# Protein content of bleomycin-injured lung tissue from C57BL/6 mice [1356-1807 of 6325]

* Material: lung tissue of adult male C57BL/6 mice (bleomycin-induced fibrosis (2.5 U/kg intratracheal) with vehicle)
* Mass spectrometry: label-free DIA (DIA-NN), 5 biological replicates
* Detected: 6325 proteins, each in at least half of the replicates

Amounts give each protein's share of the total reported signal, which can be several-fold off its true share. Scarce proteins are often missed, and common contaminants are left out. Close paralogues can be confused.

1356. Cd34 | 110 ppm
1357. Mybbp1a | 110 ppm
1358. Tsc2 | 110 ppm
1359. Bag3 | 110 ppm
1360. Ralb | 110 ppm
1361. Ces2g | 110 ppm
1362. Nap1l4 | 110 ppm
1363. Itgb2 | 110 ppm
1364. Niban1 | 110 ppm
1365. Ighg/Ighg2a | 110 ppm
1366. Misp3 | 110 ppm
1367. P03987 Ig gamma-3 chain C region | 110 ppm
1368. Dnaja1 | 110 ppm
1369. Sf3b1 | 100 ppm
1370. Slk | 100 ppm
1371. Yars1 | 100 ppm
1372. Tns3 | 100 ppm
1373. Ndufb5 | 100 ppm
1374. Snca | 100 ppm
1375. Tm9sf2 | 100 ppm
1376. Puf60 | 100 ppm
1377. Zmpste24 | 100 ppm
1378. Hp | 100 ppm
1379. Dcps | 100 ppm
1380. Eif3d | 100 ppm
1381. Rpl23a | 100 ppm
1382. Apeh | 100 ppm
1383. Myl4 | 100 ppm
1384. Arr3 | 100 ppm
1385. Rasip1 | 100 ppm
1386. Nras/Kras/Hras | 100 ppm
1387. Sbds | 100 ppm
1388. Clint1 | 100 ppm
1389. Blmh | 100 ppm
1390. Mcm4 | 100 ppm
1391. Sirt2 | 100 ppm
1392. Lpcat2 | 100 ppm
1393. Lgals3bp | 100 ppm
1394. Aldh7a1 | 100 ppm
1395. Clptm1 | 100 ppm
1396. Eif3g | 100 ppm
1397. Ada | 100 ppm
1398. Pcmt1 | 100 ppm
1399. Cox6c | 100 ppm
1400. Nt5e | 100 ppm
1401. Eif1/Eif1b | 100 ppm
1402. Ptpn6 | 100 ppm
1403. Ndufa8 | 100 ppm
1404. Fabp3 | 100 ppm
1405. Ipo4 | 100 ppm
1406. Srsf6 | 100 ppm
1407. Arhgef7 | 100 ppm
1408. Acot2 | 100 ppm
1409. Dpp3 | 100 ppm
1410. FAM120A | 100 ppm
1411. Uap1l1 | 100 ppm
1412. Stoml2 | 100 ppm
1413. Pklr | 99 ppm
1414. Prmt8/Prmt1 | 99 ppm
1415. Map2k4 | 99 ppm
1416. Kdsr | 99 ppm
1417. Spp1 | 99 ppm
1418. Mccc1 | 99 ppm
1419. Pdhx | 99 ppm
1420. Trappc3 | 99 ppm
1421. Vamp4 | 99 ppm
1422. Hip1 | 99 ppm
1423. Gnaq | 98 ppm
1424. Rpl22l1 | 98 ppm
1425. Ifi30 | 98 ppm
1426. Hars1 | 98 ppm
1427. Itih1 | 98 ppm
1428. Dpm1 | 98 ppm
1429. Grn | 98 ppm
1430. Tor1aip1 | 98 ppm
1431. Acads | 98 ppm
1432. Arfip1 | 98 ppm
1433. Ncald | 98 ppm
1434. Nedd4 | 98 ppm
1435. Tmem119 | 98 ppm
1436. Arhgef2 | 98 ppm
1437. Ykt6 | 98 ppm
1438. Aldh1l1 | 98 ppm
1439. Tmem33 | 98 ppm
1440. Hcfc1 | 98 ppm
1441. Pnpla6 | 98 ppm
1442. Ruvbl2 | 97 ppm
1443. Acox1 | 97 ppm
1444. Trim16 | 97 ppm
1445. Itgam | 97 ppm
1446. Acot10/Acot9 | 97 ppm
1447. Acot13 | 97 ppm
1448. Arf6 | 97 ppm
1449. Arap3 | 97 ppm
1450. Adprh | 97 ppm
1451. Stmn1 | 96 ppm
1452. Ugt1a7 | 96 ppm
1453. Ptprc | 96 ppm
1454. Hcls1 | 96 ppm
1455. Ahcyl1 | 96 ppm
1456. Gbp2 | 96 ppm
1457. Eif3i | 96 ppm
1458. Klc1 | 96 ppm
1459. G3bp2 | 96 ppm
1460. Hnrnph2 | 95 ppm
1461. Rtn4 | 95 ppm
1462. Psmb6 | 95 ppm
1463. Fbl | 95 ppm
1464. Mars1 | 95 ppm
1465. Gna11 | 95 ppm
1466. Cops4 | 95 ppm
1467. Borcs7 | 95 ppm
1468. Fkbp3 | 95 ppm
1469. Sf3a1 | 95 ppm
1470. Gnas | 95 ppm
1471. Ppm1a | 94 ppm
1472. Diaph1 | 94 ppm
1473. Snrnp70 | 94 ppm
1474. Cacybp | 94 ppm
1475. Bzw1 | 94 ppm
1476. Nudt21 | 94 ppm
1477. Maoa | 94 ppm
1478. Wasl | 94 ppm
1479. Tapbp | 94 ppm
1480. Iah1 | 94 ppm
1481. Cpne3 | 94 ppm
1482. Adam10 | 94 ppm
1483. Tcirg1 | 93 ppm
1484. Sarnp | 93 ppm
1485. Dusp3 | 93 ppm
1486. Plekho2 | 93 ppm
1487. Pak1/Pak3/Pak2 | 93 ppm
1488. Itih2 | 93 ppm
1489. Lpcat1 | 93 ppm
1490. Cpsf1 | 93 ppm
1491. Snrpa1 | 93 ppm
1492. Chmp5 | 93 ppm
1493. Nfu1 | 92 ppm
1494. Ilvbl | 92 ppm
1495. Cul1 | 92 ppm
1496. Rala/Ralb | 92 ppm
1497. Aldh3b2/Aldh3b3/Aldh3b1 | 92 ppm
1498. Ubxn1 | 92 ppm
1499. Eif4g2 | 92 ppm
1500. Fkbp5 | 92 ppm
1501. Ctps2 | 92 ppm
1502. Ero1a | 92 ppm
1503. Ecm1 | 92 ppm
1504. Map2k2 | 92 ppm
1505. Rps6ka3 | 91 ppm
1506. Vac14 | 91 ppm
1507. Acyp1 | 91 ppm
1508. Eif5b | 91 ppm
1509. Acaca | 91 ppm
1510. Rps25 | 91 ppm
1511. Acsf2 | 91 ppm
1512. Nid1 | 91 ppm
1513. Itga1 | 91 ppm
1514. Csk | 91 ppm
1515. Ahcyl2/Ahcyl1 | 91 ppm
1516. Cst3 | 90 ppm
1517. Vps45 | 90 ppm
1518. Ptgr3 | 90 ppm
1519. Mgst3 | 90 ppm
1520. Ehmt2 | 90 ppm, found in 4 of 5
1521. Clip1 | 90 ppm
1522. Arl1 | 90 ppm
1523. Ap2s1 | 90 ppm
1524. Uckl1 | 90 ppm
1525. Serpind1 | 90 ppm
1526. Scrn3 | 90 ppm
1527. Snrpf | 89 ppm
1528. Chd4 | 89 ppm
1529. Atp4a/Atp1a3/Atp1a2/… | 89 ppm
1530. Acss1 | 89 ppm
1531. Rcn3 | 89 ppm
1532. Strap | 89 ppm
1533. Aldh9a1 | 89 ppm
1534. Rcsd1 | 89 ppm
1535. Csde1 | 89 ppm
1536. Rtcb | 89 ppm
1537. Grb2 | 89 ppm
1538. Dhdh | 89 ppm
1539. Lrg1 | 89 ppm
1540. Nomo1 | 88 ppm
1541. Cad | 88 ppm
1542. Pcdh1 | 88 ppm
1543. Map6 | 88 ppm
1544. Cygb | 88 ppm
1545. Lmcd1 | 88 ppm
1546. Vapb | 88 ppm
1547. Rock2 | 88 ppm
1548. Ago2 | 88 ppm
1549. Ndufa12 | 88 ppm
1550. Tubb6 | 88 ppm
1551. Psmb5 | 88 ppm
1552. Psmd9 | 88 ppm
1553. Ola1 | 88 ppm
1554. Luzp1 | 88 ppm
1555. Eif4g1 | 88 ppm
1556. Ndufa2 | 87 ppm
1557. Ppp1r7 | 87 ppm
1558. Hgs | 87 ppm
1559. Psmb2 | 87 ppm
1560. Srsf5 | 87 ppm
1561. Synpo | 87 ppm
1562. Rpl28 | 87 ppm
1563. Upp1 | 87 ppm
1564. Sfxn1 | 87 ppm
1565. Ints3 | 87 ppm
1566. Smarcc2 | 87 ppm
1567. Rgs10 | 87 ppm
1568. Ubr4 | 87 ppm
1569. H3-5/H3c1/H3c2/… | 86 ppm, found in 3 of 5
1570. Cyfip1 | 86 ppm
1571. Uchl5 | 86 ppm
1572. Dhx15 | 86 ppm
1573. Ipo7 | 86 ppm
1574. Irf2bpl | 86 ppm
1575. Ap1g1 | 86 ppm
1576. Oplah | 86 ppm
1577. Gsdmd | 86 ppm
1578. Selenot | 86 ppm
1579. Nckap1 | 86 ppm
1580. Sec14l4 | 86 ppm
1581. Ptk7 | 86 ppm
1582. Qars1 | 86 ppm
1583. Prrc2c | 86 ppm
1584. Usp7 | 86 ppm
1585. Ppt1 | 86 ppm
1586. Cpt1a | 86 ppm
1587. Agpat3 | 86 ppm
1588. Hmox1 | 85 ppm
1589. Dmtn | 85 ppm
1590. Utrn | 85 ppm
1591. Fmo3 | 85 ppm
1592. Cbx1 | 85 ppm
1593. Tm9sf4 | 85 ppm
1594. Plcb3 | 85 ppm
1595. Psma3 | 85 ppm
1596. Sorbs1 | 85 ppm
1597. Arhgef1 | 84 ppm
1598. Atp8a1 | 84 ppm
1599. Tnpo2 | 84 ppm
1600. Gnai3 | 84 ppm
1601. Palm | 84 ppm
1602. Serping1 | 84 ppm
1603. Mrpl12 | 84 ppm
1604. Ap3b1 | 84 ppm
1605. Mprip | 84 ppm
1606. Rangap1 | 84 ppm
1607. Cxadr | 83 ppm
1608. Tgfbi | 83 ppm
1609. Parvb | 83 ppm
1610. Eftud2 | 83 ppm
1611. H2az1/H2az2 | 83 ppm
1612. Dnah5 | 83 ppm
1613. Raly | 83 ppm
1614. Hacd3 | 83 ppm
1615. Dtd2 | 83 ppm
1616. Ssr3 | 83 ppm
1617. Unc45a | 83 ppm
1618. Renbp | 83 ppm
1619. Aldh3a1 | 82 ppm
1620. Rbms2 | 82 ppm
1621. Slc43a3 | 82 ppm
1622. Sptlc1 | 82 ppm
1623. Cnot1 | 82 ppm
1624. Ppil1 | 82 ppm
1625. Cd2ap | 82 ppm
1626. Prpf8 | 82 ppm
1627. Inhca | 82 ppm
1628. Cyba | 82 ppm
1629. Msr1 | 81 ppm
1630. Gtpbp4 | 81 ppm
1631. Scfd1 | 81 ppm
1632. Eef1a2 | 81 ppm
1633. Safb | 81 ppm
1634. H1-5 | 81 ppm
1635. Bax | 81 ppm
1636. Cystm1 | 81 ppm
1637. Adh7 | 81 ppm
1638. Idi1 | 81 ppm
1639. Ncf4 | 81 ppm
1640. Cops3 | 81 ppm
1641. Icam2 | 81 ppm
1642. Lamtor3 | 81 ppm
1643. Bola1 | 81 ppm
1644. Inf2 | 81 ppm
1645. Sh3gl1 | 81 ppm
1646. Rock1 | 81 ppm
1647. Myo1d | 81 ppm
1648. U2surp | 81 ppm
1649. Pgm3 | 81 ppm
1650. Cmtr1 | 81 ppm
1651. Uqcrb | 81 ppm
1652. Rab5a | 81 ppm
1653. Fryl | 80 ppm
1654. Eps15 | 80 ppm
1655. Mthfd1l | 80 ppm
1656. Apmap | 80 ppm
1657. Ube2o | 80 ppm
1658. Tmx3 | 80 ppm
1659. Ak1 | 80 ppm
1660. Prkaca | 80 ppm
1661. Papss2 | 80 ppm
1662. Txndc12 | 80 ppm
1663. Snap91/Picalm | 80 ppm
1664. Ftsj3 | 80 ppm
1665. Rras2 | 80 ppm
1666. Camk2d | 80 ppm
1667. Serpina3n | 79 ppm
1668. Ckap5 | 79 ppm
1669. Ifi35 | 79 ppm
1670. Ppm1b | 79 ppm
1671. Ncf2 | 79 ppm
1672. Nudt5 | 79 ppm
1673. Gstm5 | 79 ppm
1674. Eps15l1 | 79 ppm
1675. Eif2b4 | 79 ppm
1676. Atp6v1f | 79 ppm
1677. Entpd1 | 79 ppm
1678. Mcm5 | 79 ppm
1679. Ppp3cb | 79 ppm
1680. Cops5 | 79 ppm
1681. Reep5 | 79 ppm
1682. Tra2b | 79 ppm
1683. Hspa12b | 78 ppm
1684. Stxbp2 | 78 ppm
1685. Rac2 | 78 ppm
1686. Bst1 | 78 ppm
1687. Smurf2 | 78 ppm
1688. Sparcl1 | 78 ppm
1689. Dctn4 | 78 ppm
1690. Impdh1 | 78 ppm
1691. Sf3a3 | 78 ppm
1692. Strip1 | 78 ppm
1693. Tcea1 | 78 ppm
1694. Yes1 | 78 ppm
1695. Mbnl2/Mbnl1 | 78 ppm
1696. Actr10 | 78 ppm
1697. Nt5c2 | 78 ppm
1698. Col12a1 | 78 ppm
1699. Acsl1 | 77 ppm
1700. Flii | 77 ppm
1701. Baiap2 | 77 ppm
1702. Jchain | 77 ppm
1703. Atp2a3 | 77 ppm
1704. Cbr1 | 77 ppm
1705. Sort1 | 77 ppm
1706. Ppp6r3 | 77 ppm
1707. Tap1 | 77 ppm
1708. Ndufs2 | 77 ppm
1709. Bud31 | 77 ppm
1710. Gnao1 | 77 ppm
1711. Snrpd3 | 77 ppm
1712. Sgip1 | 77 ppm
1713. Uchl4/Uchl3 | 77 ppm
1714. Rsph1 | 77 ppm
1715. Macrod1 | 76 ppm
1716. Pkig | 76 ppm
1717. RTRAF | 76 ppm
1718. Esyt2 | 76 ppm
1719. Tnxb | 76 ppm
1720. Colgalt1 | 76 ppm
1721. Plcd1 | 76 ppm
1722. Lama4 | 76 ppm
1723. Rab4b | 76 ppm
1724. Naa25 | 76 ppm
1725. Capn1 | 76 ppm
1726. Rras | 76 ppm
1727. Sugt1 | 76 ppm
1728. Anxa8 | 76 ppm
1729. Iigp1 | 76 ppm
1730. Nup62 | 76 ppm
1731. Myh10 | 76 ppm
1732. Adprs | 76 ppm
1733. Plod3 | 76 ppm
1734. Sord | 76 ppm
1735. Mpi | 76 ppm
1736. Wnk1 | 75 ppm
1737. Naa15 | 75 ppm
1738. Poglut3 | 75 ppm
1739. Cul3 | 75 ppm
1740. Uba6 | 75 ppm
1741. Apob | 75 ppm
1742. Dhrs7 | 75 ppm
1743. Rab27a | 75 ppm
1744. Cask | 75 ppm
1745. Itm2b | 75 ppm
1746. Fbln1 | 75 ppm
1747. Polr2e | 75 ppm
1748. Fscn1 | 75 ppm
1749. Sema7a | 75 ppm
1750. Ifit1 | 75 ppm
1751. Cdh5 | 75 ppm
1752. Akr1c6/Akr1c18/Akr1c21 | 75 ppm, found in 4 of 5
1753. Prpf4 | 74 ppm
1754. Rap2b/Rap2a/Rap2c | 74 ppm
1755. Arhgap17 | 74 ppm
1756. Nup93 | 74 ppm
1757. Irgm1 | 74 ppm
1758. Pitpnm2 | 74 ppm
1759. Nrdc | 74 ppm
1760. Fech | 74 ppm
1761. Gns | 74 ppm
1762. Eea1 | 74 ppm
1763. Nrp1 | 74 ppm
1764. Hspa4l | 74 ppm
1765. Ppp2ca | 74 ppm
1766. Pdlim3 | 74 ppm
1767. Sec63 | 74 ppm
1768. Czib | 74 ppm
1769. Prr14l | 74 ppm
1770. Rbm5 | 74 ppm
1771. Guk1 | 74 ppm
1772. Rmdn2 | 74 ppm
1773. Oas1a | 73 ppm
1774. Chchd3 | 73 ppm
1775. Cd38 | 73 ppm
1776. Cyp2d22 | 73 ppm
1777. Akr1b8 | 73 ppm
1778. Casp3 | 73 ppm
1779. Bola2 | 73 ppm
1780. Pir | 73 ppm
1781. Luc7l2 | 73 ppm
1782. Flot1 | 73 ppm
1783. Stxbp3 | 73 ppm
1784. Crybg3 | 73 ppm
1785. Lrrc57 | 73 ppm
1786. Faf2 | 73 ppm
1787. Nae1 | 73 ppm
1788. Pcnp | 73 ppm
1789. Gde1 | 73 ppm
1790. Ndufb6 | 73 ppm
1791. Trip10 | 73 ppm
1792. Cemip2 | 73 ppm
1793. Ptbp3 | 73 ppm
1794. Mov10 | 72 ppm
1795. Abi1 | 72 ppm
1796. Phka2 | 72 ppm
1797. Gid8 | 72 ppm
1798. Cfd | 72 ppm
1799. Npepl1 | 72 ppm
1800. Hnrnpdl | 72 ppm
1801. C4bpa | 72 ppm
1802. Rab32 | 72 ppm
1803. Agfg1 | 72 ppm
1804. Dhx29 | 72 ppm
1805. Paip1 | 72 ppm
1806. Col1a1 | 72 ppm
1807. Mydgf | 72 ppm